Surface protein P113 (P113) in Plasmodium falciparum

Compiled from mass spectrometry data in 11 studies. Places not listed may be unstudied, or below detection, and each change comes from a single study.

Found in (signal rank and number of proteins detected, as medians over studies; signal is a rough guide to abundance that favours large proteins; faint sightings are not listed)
• cultured cells: #100 of 3500 (3 studies, 83 to 350)
• asexual blood stage (Plasmodium falciparum with Homo sapiens): #180 of 5900 (1 study)
• gametocytes: #270 of 3300 (2 studies, 73 to 470)
• ookinetes: #350 of 1400 (1 study)
• stage V gametocytes: #1200 of 2300 (1 study)

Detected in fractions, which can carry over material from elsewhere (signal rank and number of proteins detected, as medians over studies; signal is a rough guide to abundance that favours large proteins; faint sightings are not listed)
• gametocytes, 25-35% sucrose fraction: #190 of 1600 (1 study)
• gametocytes, 45-60% sucrose fraction: #360 of 1700 (1 study)
• gametocytes, 35-45% sucrose fraction: #360 of 1700 (1 study)

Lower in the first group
• DPL deletion vs wild type, day 9 [Plasmodium falciparum IGP2 gametocytes in cultured human red blood cells]: 1.6-fold (n=4)

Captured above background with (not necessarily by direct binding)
• probe 1590 pull-down vs DMSO control [probe pull-downs from saponin-freed Plasmodium falciparum 3D7 blood-stage parasites]: quantified only in probe 1590 (n=3)
• probe 1591 pull-down vs DMSO control [probe pull-downs from saponin-freed Plasmodium falciparum 3D7 blood-stage parasites]: quantified only in probe 1591 (n=3)
• Rh5 prodomain-HA pull-down vs untagged 3D7 control, no crosslinker [anti-HA pull-downs from WM382-arrested Plasmodium falciparum schizonts]: quantified only in Rh5PD-HA (n=3)
• Pfs230-FLAG pull-down vs wild-type (untagged) pull-down [anti-FLAG pull-downs from stage V gametocytes of Plasmodium falciparum NF54/iGP2]: 22-fold (n=3)